## Tc00.1047053506313.10 Retrotransposon hot spot (RHS) protein, putative, Trypanosoma cruzi

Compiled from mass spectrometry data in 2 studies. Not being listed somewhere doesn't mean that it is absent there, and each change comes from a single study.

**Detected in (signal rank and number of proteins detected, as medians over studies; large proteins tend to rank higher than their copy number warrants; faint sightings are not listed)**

epimastigotes: rank 2200 of 7500 (1 study)
cultured cells: rank 1200 of 1900 (1 study)
amastigotes: rank 3000 of 4700 (1 study)